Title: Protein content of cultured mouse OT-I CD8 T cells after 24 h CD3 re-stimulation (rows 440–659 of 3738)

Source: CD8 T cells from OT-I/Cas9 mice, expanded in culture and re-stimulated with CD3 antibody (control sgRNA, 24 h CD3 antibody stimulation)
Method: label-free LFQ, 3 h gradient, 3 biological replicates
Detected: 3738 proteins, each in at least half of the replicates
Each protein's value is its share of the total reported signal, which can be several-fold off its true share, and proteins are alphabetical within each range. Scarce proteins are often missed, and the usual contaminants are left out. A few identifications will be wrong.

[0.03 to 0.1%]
symbol	protein
Abcf1	ATP-binding cassette sub-family F member 1
Acadl	Long-chain specific acyl-CoA dehydrogenase, mitochondrial
Acat1	Acetyl-CoA acetyltransferase, mitochondrial
Acin1	Apoptotic chromatin condensation inducer in the nucleus
Acly	ATP-citrate synthase
Acot7	Cytosolic acyl coenzyme A thioester hydrolase
Actbl2	Beta-actin-like protein 2
Ahcy	Adenosylhomocysteinase
Anxa1	Annexin A1
Arpc3	Actin-related protein 2/3 complex subunit 3
Arpc4	Actin-related protein 2/3 complex subunit 4
Atp5pd	ATP synthase peripheral stalk subunit d, mitochondrial
Atxn2l	Ataxin-2-like protein
Banf1	Barrier-to-autointegration factor
Bin2	Bridging integrator 2
Cad	Multifunctional protein CAD
Casp3	Caspase-3
Ccdc88b	Coiled-coil domain-containing protein 88B
Chmp4b	Charged multivesicular body protein 4b
Clic1	Chloride intracellular channel protein 1
Cmpk1	UMP-CMP kinase
Cox5a	Cytochrome c oxidase subunit 5A, mitochondrial
Cox6c	Cytochrome c oxidase subunit 6C
Csde1	Cold shock domain-containing protein E1
Cyb5a	Cytochrome b5
Ddx17	Probable ATP-dependent RNA helicase DDX17
Diaph1	Protein diaphanous homolog 1
Dld	Dihydrolipoyl dehydrogenase, mitochondrial
Efhd2	EF-hand domain-containing protein D2
Eif1/Eif1b	Eukaryotic translation initiation factor 1
Eif1ax	Eukaryotic translation initiation factor 1A, X-chromosomal
Eif3b	Eukaryotic translation initiation factor 3 subunit B
Eif3h	Eukaryotic translation initiation factor 3 subunit H
Eif3i	Eukaryotic translation initiation factor 3 subunit I
Eif5b	Eukaryotic translation initiation factor 5B
Etfa	Electron transfer flavoprotein subunit alpha, mitochondrial
Etfb	Electron transfer flavoprotein subunit beta
Evl	Ena/VASP-like protein
Fau	Ubiquitin-like FUBI-ribosomal protein eS30 fusion protein
Fnbp1	Formin-binding protein 1
Fus	RNA-binding protein FUS
Gars1	Glycine--tRNA ligase
Glrx	Glutaredoxin-1
Gmps	GMP synthase [glutamine-hydrolyzing]
Gspt1/Gspt2	Eukaryotic peptide chain release factor GTP-binding subunit ERF3A
Gstp1	Glutathione S-transferase P 1
Idh3a	Isocitrate dehydrogenase [NAD] subunit alpha, mitochondrial
Il16	Pro-interleukin-16
Iqgap1	Ras GTPase-activating-like protein IQGAP1
Kif5b	Kinesin-1 heavy chain
Kpnb1	Importin subunit beta-1
Lap3	Cytosol aminopeptidase
Larp1	La-related protein 1
Lrrfip1	Leucine-rich repeat flightless-interacting protein 1
Luc7l2	Putative RNA-binding protein Luc7-like 2
Macf1	Microtubule-actin cross-linking factor 1, isoforms 1/2/3/4
Mbnl1	Muscleblind-like protein 1
Mcm5	DNA replication licensing factor MCM5
Myl12b	Myosin regulatory light chain 12B
Nans	N-acetylneuraminate-9-phosphate synthase
Nap1l4	Nucleosome assembly protein 1-like 4
Nfkb1	Nuclear factor NF-kappa-B p105 subunit
Paics	Bifunctional phosphoribosylaminoimidazole carboxylase/phosphoribosylaminoimidazole succinocarboxamide synthetase
Pak2	Serine/threonine-protein kinase PAK 2
Pde4dip	Myomegalin
Pdlim1	PDZ and LIM domain protein 1
Pds5a	Sister chromatid cohesion protein PDS5 homolog A
Pfdn2	Prefoldin subunit 2
Pgd	6-phosphogluconate dehydrogenase, decarboxylating
Ppm1g	Protein phosphatase 1G
Prdx4	Peroxiredoxin-4
Prdx6	Peroxiredoxin-6
Prkcsh	Glucosidase 2 subunit beta
Psat1	Phosphoserine aminotransferase
Psip1	PC4 and SFRS1-interacting protein
Psma6	Proteasome subunit alpha type-6
Psmc1	26S proteasome regulatory subunit 4
Psmc2	26S proteasome regulatory subunit 7
Psmc6	26S proteasome regulatory subunit 10B
Ptbp1	Polypyrimidine tract-binding protein 1
Ptbp3	Polypyrimidine tract-binding protein 3
Pyhin1	Pyrin and HIN domain-containing protein 1
Rangap1	Ran GTPase-activating protein 1
Rcc2	Protein RCC2
Rnh1	Ribonuclease inhibitor
Ruvbl1	RuvB-like 1
S100a6	Protein S100-A6
Safb	Scaffold attachment factor B1
Sarnp	SAP domain-containing ribonucleoprotein
Sf3a1	Splicing factor 3A subunit 1
Slc3a2	Amino acid transporter heavy chain SLC3A2
Smarca5	SWI/SNF-related matrix-associated actin-dependent regulator of chromatin subfamily A member 5
Smc4	Structural maintenance of chromosomes protein 4
Snrpd3	Small nuclear ribonucleoprotein Sm D3
Sptbn1	Spectrin beta chain, non-erythrocytic 1
St13	Hsc70-interacting protein
Sumo2	Small ubiquitin-related modifier 2
Top2a	DNA topoisomerase 2-alpha
Tra2b	Transformer-2 protein homolog beta
Ube2v1	Ubiquitin-conjugating enzyme E2 variant 1
Vdac2	Non-selective voltage-gated ion channel VDAC2
Yars1	Tyrosine--tRNA ligase, cytoplasmic

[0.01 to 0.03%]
gene	protein_name
Abce1	ATP-binding cassette sub-family E member 1
Ak2	Adenylate kinase 2, mitochondrial
Aldh18a1	Delta-1-pyrroline-5-carboxylate synthase
Aldoc	Fructose-bisphosphate aldolase C
Anxa5	Annexin A5
Anxa7	Annexin A7
Arcn1	Coatomer subunit delta
Arhgap45	Rho GTPase-activating protein 45
Atad3a	ATPase family AAA domain-containing protein 3A
Atp5f1e	ATP synthase F(1) complex subunit epsilon, mitochondrial
Atp5pb	ATP synthase peripheral stalk subunit b, mitochondrial
Baz1b	Tyrosine-protein kinase BAZ1B
Bclaf1	Bcl-2-associated transcription factor 1
Bsg	Basigin
Bzw1	eIF5-mimic protein 2
Casp8	Caspase-8
Cast	Calpastatin
Cbfb	Core-binding factor subunit beta
Cdc5l	Cell division cycle 5-like protein
Chchd3	MICOS complex subunit Mic19
Cox17	Cytochrome c oxidase copper chaperone
Cox4i1	Cytochrome c oxidase subunit 4 isoform 1, mitochondrial
Cox6b1	Cytochrome c oxidase subunit 6B1
Cstb	Cystatin-B
Cyrib	CYFIP-related Rac1 interactor B
Dars1	Aspartate--tRNA ligase, cytoplasmic
Dazap1	DAZ-associated protein 1
Ddx1	ATP-dependent RNA helicase DDX1
Ddx19a	ATP-dependent RNA helicase DDX19A
Ddx46	Probable ATP-dependent RNA helicase DDX46
Dek	Protein DEK
Dnajc8	DnaJ homolog subfamily C member 8
Dnmt1	DNA (cytosine-5)-methyltransferase 1
Dync1h1	Cytoplasmic dynein 1 heavy chain 1
Ebna1bp2	Probable rRNA-processing protein EBP2
Eif4a3	Eukaryotic initiation factor 4A-III
Eif5	Eukaryotic translation initiation factor 5
Elmo1	Engulfment and cell motility protein 1
Fdps	Farnesyl pyrophosphate synthase
Fkbp5	Peptidyl-prolyl cis-trans isomerase FKBP5
Fyb1	FYN-binding protein 1
G3bp2	Ras GTPase-activating protein-binding protein 2
Gmfg	Glia maturation factor gamma
Grpel1	GrpE protein homolog 1, mitochondrial
Hars1	Histidine--tRNA ligase, cytoplasmic
Hk1	Hexokinase-1
Hnrnpdl	Heterogeneous nuclear ribonucleoprotein D-like
Hnrnpul2	Heterogeneous nuclear ribonucleoprotein U-like protein 2
Igsf10	Immunoglobulin superfamily member 10
Irf4	Interferon regulatory factor 4
Itgal	Integrin alpha-L
Lcp2	Lymphocyte cytosolic protein 2
Lta4h	Leukotriene A-4 hydrolase
Lyar	Cell growth-regulating nucleolar protein
Mapre1	Microtubule-associated protein RP/EB family member 1
Mars1	Methionine--tRNA ligase, cytoplasmic
Mcm7	DNA replication licensing factor MCM7
Mrpl12	Large ribosomal subunit protein bL12m
Mrps18b	Small ribosomal subunit protein mS40
Mrto4	mRNA turnover protein 4 homolog
Mt1	Metallothionein-1
Mt2	Metallothionein-2
Mta2	Metastasis-associated protein MTA2
Mtap	S-methyl-5'-thioadenosine phosphorylase
Mthfd2	Bifunctional methylenetetrahydrofolate dehydrogenase/cyclohydrolase, mitochondrial
Myl1/Myl3	Myosin light chain 1/3, skeletal muscle isoform
Nap1l1	Nucleosome assembly protein 1-like 1
Nars1	Asparagine--tRNA ligase, cytoplasmic
Nasp	Nuclear autoantigenic sperm protein
Nmes1	Normal mucosa of esophagus-specific gene 1 protein
Nup107	Nuclear pore complex protein Nup107
Ostf1	Osteoclast-stimulating factor 1
Pabpn1	Polyadenylate-binding protein 2
Pcnp	PEST proteolytic signal-containing nuclear protein
Pdap1	28 kDa heat- and acid-stable phosphoprotein
Pfas	Phosphoribosylformylglycinamidine synthase
Pfdn6	Prefoldin subunit 6
Prdx5	Peroxiredoxin-5, mitochondrial
Prpf19	Pre-mRNA-processing factor 19
Psma5	Proteasome subunit alpha type-5
Psmc4	26S proteasome regulatory subunit 6B
Psmc5	26S proteasome regulatory subunit 8
Psmd1	26S proteasome non-ATPase regulatory subunit 1
Psmd11	26S proteasome non-ATPase regulatory subunit 11
Psmd4	26S proteasome non-ATPase regulatory subunit 4
Psmd6	26S proteasome non-ATPase regulatory subunit 6
Psmd7	26S proteasome non-ATPase regulatory subunit 7
Ptpn6	Tyrosine-protein phosphatase non-receptor type 6
Rack1	Small ribosomal subunit protein RACK1
Rap1b	Ras-related protein Rap-1b
Rbm25	RNA-binding protein 25
Rbm8a	RNA-binding protein 8A
Rdx	Radixin
Rpl39	Large ribosomal subunit protein eL39
Rrp1b	Ribosomal RNA processing protein 1 homolog B
Rrs1	Ribosome biogenesis regulatory protein homolog
Sars1	Serine--tRNA ligase, cytoplasmic
Sf3a3	Splicing factor 3A subunit 3
Sh3kbp1	SH3 domain-containing kinase-binding protein 1
Sp110	Sp110 nuclear body protein
Srsf5	Serine/arginine-rich splicing factor 5
Suclg1	Succinate--CoA ligase [ADP/GDP-forming] subunit alpha, mitochondrial
Supt5h	Transcription elongation factor SPT5
Tars1	Threonine--tRNA ligase 1, cytoplasmic
Tbca	Tubulin-specific chaperone A
Tcea1	Transcription elongation factor A protein 1
Tcerg1	Transcription elongation regulator 1
Tfrc	Transferrin receptor protein 1
Timm44	Mitochondrial import inner membrane translocase subunit TIM44
Txnl1	Thioredoxin-like protein 1
Uba2	SUMO-activating enzyme subunit 2
Ube2n	Ubiquitin-conjugating enzyme E2 N
Uhrf1	E3 ubiquitin-protein ligase UHRF1
Usp5	Ubiquitin carboxyl-terminal hydrolase 5
Utp14a	U3 small nucleolar RNA-associated protein 14 homolog A
Vapa	Vesicle-associated membrane protein-associated protein A
Wnk1	Serine/threonine-protein kinase WNK1
Ywhab	14-3-3 protein beta/alpha